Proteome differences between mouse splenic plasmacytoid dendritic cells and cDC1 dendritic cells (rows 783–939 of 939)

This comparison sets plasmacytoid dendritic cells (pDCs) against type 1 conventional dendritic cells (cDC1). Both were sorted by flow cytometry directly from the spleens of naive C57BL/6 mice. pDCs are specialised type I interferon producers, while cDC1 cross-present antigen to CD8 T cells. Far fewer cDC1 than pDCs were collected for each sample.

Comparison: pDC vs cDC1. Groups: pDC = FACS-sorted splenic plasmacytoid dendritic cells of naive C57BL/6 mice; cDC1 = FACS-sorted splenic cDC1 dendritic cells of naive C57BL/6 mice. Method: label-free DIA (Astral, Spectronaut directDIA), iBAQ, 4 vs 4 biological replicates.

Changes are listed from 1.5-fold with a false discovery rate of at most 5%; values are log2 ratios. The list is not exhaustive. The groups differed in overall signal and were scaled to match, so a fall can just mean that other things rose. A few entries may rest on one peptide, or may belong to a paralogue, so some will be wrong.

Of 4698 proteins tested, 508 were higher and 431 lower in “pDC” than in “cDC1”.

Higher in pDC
Irag2 – Inositol 1,4,5-triphosphate receptor associated 2 — +0.8, 4/4 agree
Slc2a3 – Solute carrier family 2, facilitated glucose transporter member 3 — +0.8, 4/4 agree
Tmed4 – Transmembrane emp24 domain-containing protein 4 — +0.8, 4/4 agree
Pafah1b1 – Platelet-activating factor acetylhydrolase IB subunit beta — +0.8, 4/4 agree
Trappc5 – Trafficking protein particle complex subunit 5 — +0.8, 4/4 agree
Becn1 – Beclin-1 — +0.8, 4/4 agree
Uso1 – General vesicular transport factor p115 — +0.8, 4/4 agree
Mndal – Myeloid cell nuclear differentiation antigen-like protein — +0.8, 4/4 agree
Nudt16l1 – Tudor-interacting repair regulator protein — +0.8, 4/4 agree
Slc25a13 – Electrogenic aspartate/glutamate antiporter SLC25A13, mitochondrial — +0.8, 4/4 agree
Selenot – Thioredoxin reductase-like selenoprotein T — +0.8, 4/4 agree
Sirpa – Tyrosine-protein phosphatase non-receptor type substrate 1 — +0.8, 4/4 agree
Cd180 – CD180 antigen — +0.8, 4/4 agree
Cbfb – Core-binding factor subunit beta — +0.8, 4/4 agree
Bphl – Serine hydrolase BPHL — +0.8, 4/4 agree
Ube2g1 – Ubiquitin-conjugating enzyme E2 G1 — +0.8, 4/4 agree
Cdk6 – Cyclin-dependent kinase 6 — +0.8, 4/4 agree
Eps15 – Epidermal growth factor receptor substrate 15 — +0.8, 4/4 agree
Osbpl8 – Oxysterol-binding protein-related protein 8 — +0.8, 4/4 agree
Parn – Poly(A)-specific ribonuclease PARN — +0.8, 4/4 agree
Lpgat1 – Acyl-CoA:lysophosphatidylglycerol acyltransferase 1 — +0.8, 4/4 agree
Stx7 – Syntaxin-7 — +0.8, 4/4 agree
Irgm1 – Immunity-related GTPase family M protein 1 — +0.8, 4/4 agree
Exoc6 – Exocyst complex component 6 — +0.8, 4/4 agree
Dnajc11 – DnaJ homolog subfamily C member 11 — +0.8, 4/4 agree
Tyk2 – Non-receptor tyrosine-protein kinase TYK2 — +0.8, 4/4 agree
Gale – UDP-glucose 4-epimerase — +0.7, 4/4 agree
Cog1 – Conserved oligomeric Golgi complex subunit 1 — +0.7, 4/4 agree
Tmem109 – Voltage-gated monoatomic cation channel TMEM109 — +0.7, 3/3 agree
Stk4 – Serine/threonine-protein kinase 4 — +0.7, 4/4 agree
Gmds – GDP-mannose 4,6 dehydratase — +0.7, 4/4 agree
Dcakd – Dephospho-CoA kinase domain-containing protein — +0.7, 4/4 agree
Ncor1 – Nuclear receptor corepressor 1 — +0.7, 4/4 agree
Ddt – D-dopachrome decarboxylase — +0.7, 4/4 agree
Cdc16 – Cell division cycle protein 16 homolog — +0.7, 4/4 agree
Prps2 – Ribose-phosphate pyrophosphokinase 2 — +0.7, 4/4 agree
Necap2 – Adaptin ear-binding coat-associated protein 2 — +0.7, 4/4 agree
Sec11c – Signal peptidase complex catalytic subunit SEC11C — +0.7, 4/4 agree
Tbc1d8 – TBC1 domain family member 8 — +0.7, 4/4 agree
Ociad1 – OCIA domain-containing protein 1 — +0.7, 4/4 agree
Pcif1 – mRNA (2'-O-methyladenosine-N(6)-)-methyltransferase — +0.7, 4/4 agree
Washc4 – WASH complex subunit 4 — +0.7, 4/4 agree
Rbck1 – RanBP-type and C3HC4-type zinc finger-containing protein 1 — +0.7, 4/4 agree
Syap1 – Synapse-associated protein 1 — +0.7, 4/4 agree
Ufl1 – E3 UFM1-protein ligase 1 — +0.7, 4/4 agree
Dock8 – Dedicator of cytokinesis protein 8 — +0.7, 4/4 agree
Prune1 – Exopolyphosphatase PRUNE1 — +0.7, 4/4 agree
Bnip1 – Vesicle transport protein SEC20 — +0.7, 4/4 agree
Fes – Tyrosine-protein kinase Fes/Fps — +0.7, 4/4 agree
Nckipsd – NCK-interacting protein with SH3 domain — +0.7, 4/4 agree
Abcf3 – ATP-binding cassette sub-family F member 3 — +0.7, 4/4 agree
Atp6v1c1 – V-type proton ATPase subunit C 1 — +0.7, 4/4 agree
Hm13 – Signal peptide peptidase — +0.7, 4/4 agree
Mapk1 – Mitogen-activated protein kinase 1 — +0.7, 4/4 agree
Emc1 – ER membrane protein complex subunit 1 — +0.7, 4/4 agree
Ubxn4 – UBX domain-containing protein 4 — +0.7, 4/4 agree
Clcc1 – Chloride channel CLIC-like protein 1 — +0.7, 4/4 agree
Emc2 – ER membrane protein complex subunit 2 — +0.7, 4/4 agree
Alg5 – Dolichyl-phosphate beta-glucosyltransferase — +0.7, 4/4 agree
Exoc8 – Exocyst complex component 8 — +0.7, 4/4 agree
Dennd4b – DENN domain-containing protein 4B — +0.7, 4/4 agree
Tagln2 – Transgelin-2 — +0.7, 4/4 agree
Tlr9 – Toll-like receptor 9 — +0.7, 4/4 agree
Exoc5 – Exocyst complex component 5 — +0.7, 4/4 agree
Fkbp2 – Peptidyl-prolyl cis-trans isomerase FKBP2 — +0.7, 4/4 agree
Acsf2 – Medium-chain acyl-CoA ligase ACSF2, mitochondrial — +0.7, 4/4 agree
Fbxo22 – F-box only protein 22 — +0.7, 4/4 agree
Uggt1 – UDP-glucose:glycoprotein glucosyltransferase 1 — +0.7, 4/4 agree
Lzic – Protein LZIC — +0.7, 4/4 agree
Snx12 – Sorting nexin-12 — +0.7, 4/4 agree
Spcs3 – Signal peptidase complex subunit 3 — +0.7, 4/4 agree
Mgat1 – Alpha-1,3-mannosyl-glycoprotein 2-beta-N-acetylglucosaminyltransferase — +0.7, 4/4 agree
Pgam2 – Phosphoglycerate mutase 2 — +0.6, 4/4 agree
Nipsnap2 – Protein NipSnap homolog 2 — +0.6, 4/4 agree
Trex1 – Three-prime repair exonuclease 1 — +0.6, 4/4 agree
Rab3gap1 – Rab3 GTPase-activating protein catalytic subunit — +0.6, 4/4 agree
Lsm14a – Protein LSM14 homolog A — +0.6, 4/4 agree
Rgs14 – Regulator of G-protein signaling 14 — +0.6, 4/4 agree
Ist1 – IST1 homolog — +0.6, 4/4 agree
Apool – MICOS complex subunit Mic27 — +0.6, 4/4 agree
Lrrc47 – Leucine-rich repeat-containing protein 47 — +0.6, 4/4 agree
Nit2 – Omega-amidase NIT2 — +0.6, 4/4 agree
Gatd3 – Glutamine amidotransferase-like class 1 domain-containing protein 3, mitochondrial — +0.6, 4/4 agree
Cnpy2 – Protein canopy homolog 2 — +0.6, 4/4 agree
Etfdh – Electron transfer flavoprotein-ubiquinone oxidoreductase, mitochondrial — +0.6, 4/4 agree
Dnpep – Aspartyl aminopeptidase — +0.6, 4/4 agree
Ttll12 – Tubulin--tyrosine ligase-like protein 12 — +0.6, 4/4 agree
Cmas – N-acylneuraminate cytidylyltransferase — +0.6, 4/4 agree
Ivd – Isovaleryl-CoA dehydrogenase, mitochondrial — +0.6, 4/4 agree
Ash2l – Set1/Ash2 histone methyltransferase complex subunit ASH2 — +0.6, 4/4 agree
Saal1 – Protein SAAL1 — +0.6, 4/4 agree
Mdc1 – Mediator of DNA damage checkpoint protein 1 — +0.6, 4/4 agree
Tmed10 – Transmembrane emp24 domain-containing protein 10 — +0.6, 4/4 agree
Spcs2 – Signal peptidase complex subunit 2 — +0.6, 4/4 agree
Atp1a1 – Sodium/potassium-transporting ATPase subunit alpha-1 — +0.6, 4/4 agree
Snap29 – Synaptosomal-associated protein 29 — +0.6, 4/4 agree
Manf – Mesencephalic astrocyte-derived neurotrophic factor — +0.6, 4/4 agree
Srp9 – Signal recognition particle 9 kDa protein — +0.6, 4/4 agree
Tmed2 – Transmembrane emp24 domain-containing protein 2 — +0.6, 4/4 agree
Cdk5rap3 – CDK5 regulatory subunit-associated protein 3 — +0.6, 4/4 agree
Ankle2 – Ankyrin repeat and LEM domain-containing protein 2 — +0.6, 4/4 agree

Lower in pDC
Kpna6 – Importin subunit alpha-7 — -0.7, 4/4 agree
Wdr12 – Ribosome biogenesis protein WDR12 — -0.7, 4/4 agree
Npm1 – Nucleophosmin — -0.7, 4/4 agree
Noc4l – Nucleolar complex protein 4 homolog — -0.7, 4/4 agree
Fech – Ferrochelatase, mitochondrial — -0.7, 4/4 agree
Mrpl21 – Large ribosomal subunit protein bL21m — -0.7, 4/4 agree
Alcam – CD166 antigen — -0.7, 4/4 agree
Psip1 – PC4 and SFRS1-interacting protein — -0.7, 4/4 agree
Map1s – Microtubule-associated protein 1S — -0.7, 4/4 agree
Enoph1 – Enolase-phosphatase E1 — -0.7, 4/4 agree
Arl3 – ADP-ribosylation factor-like protein 3 — -0.7, 4/4 agree
Sod1 – Superoxide dismutase [Cu-Zn] — -0.7, 4/4 agree
Pnp – Purine nucleoside phosphorylase — -0.7, 4/4 agree
Gtpbp4 – GTP-binding protein 4 — -0.7, 4/4 agree
Ncl – Nucleolin — -0.7, 4/4 agree
Capza2 – F-actin-capping protein subunit alpha-2 — -0.7, 4/4 agree
Ostf1 – Osteoclast-stimulating factor 1 — -0.7, 4/4 agree
Gatad2a – Transcriptional repressor p66 alpha — -0.7, 4/4 agree
Tmpo – Lamina-associated polypeptide 2, isoforms beta/delta/epsilon/gamma — -0.6, 4/4 agree
Dnajc7 – DnaJ homolog subfamily C member 7 — -0.6, 4/4 agree
Dnajc8 – DnaJ homolog subfamily C member 8 — -0.6, 4/4 agree
Pgk1 – Phosphoglycerate kinase 1 — -0.6, 4/4 agree
Capza1 – F-actin-capping protein subunit alpha-1 — -0.6, 4/4 agree
Myh10 – Myosin-10 — -0.6, 4/4 agree
Arf6 – ADP-ribosylation factor 6 — -0.6, 4/4 agree
Calr – Calreticulin — -0.6, 4/4 agree
Smchd1 – Structural maintenance of chromosomes flexible hinge domain-containing protein 1 — -0.6, 4/4 agree
Ipo5 – Importin-5 — -0.6, 4/4 agree
Rpl31 – Large ribosomal subunit protein eL31 — -0.6, 4/4 agree
Gga1 – ADP-ribosylation factor-binding protein GGA1 — -0.6, 4/4 agree
Chrac1 – Chromatin accessibility complex protein 1 — -0.6, 4/4 agree
Pfn1 – Profilin-1 — -0.6, 4/4 agree
Tap2 – Antigen peptide transporter 2 — -0.6, 4/4 agree
Wdr26 – WD repeat-containing protein 26 — -0.6, 4/4 agree
Tpm4 – Tropomyosin alpha-4 chain — -0.6, 4/4 agree
Gfm1 – Elongation factor G, mitochondrial — -0.6, 4/4 agree
Cyrib – CYFIP-related Rac1 interactor B — -0.6, 4/4 agree
Rfc4 – Replication factor C subunit 4 — -0.6, 4/4 agree
Rcc1 – Regulator of chromosome condensation — -0.6, 4/4 agree
Vim – Vimentin — -0.6, 4/4 agree
Ppp1r2 – Protein phosphatase inhibitor 2 — -0.6, 4/4 agree
Gdi2 – Rab GDP dissociation inhibitor beta — -0.6, 4/4 agree
Erlin2 – Erlin-2 — -0.6, 4/4 agree
Smu1 – WD40 repeat-containing protein SMU1 — -0.6, 4/4 agree
Nagk – N-acetyl-D-glucosamine kinase — -0.6, 4/4 agree
Map2k4 – Dual specificity mitogen-activated protein kinase kinase 4 — -0.6, 4/4 agree
Samhd1 – Deoxynucleoside triphosphate triphosphohydrolase SAMHD1 — -0.6, 4/4 agree
Arpc1b – Actin-related protein 2/3 complex subunit 1B — -0.6, 4/4 agree
Psmb2 – Proteasome subunit beta type-2 — -0.6, 4/4 agree
Kdm3b – Lysine-specific demethylase 3B — -0.6, 4/4 agree
Strbp – Spermatid perinuclear RNA-binding protein — -0.6, 4/4 agree
Coro1b – Coronin-1B — -0.6, 4/4 agree
Pfkp – ATP-dependent 6-phosphofructokinase, platelet type — -0.6, 4/4 agree
Eif4a1 – Eukaryotic initiation factor 4A-I — -0.6, 4/4 agree
Hmgb2 – High mobility group protein B2 — -0.6, 4/4 agree
Ppa1 – Inorganic pyrophosphatase — -0.6, 4/4 agree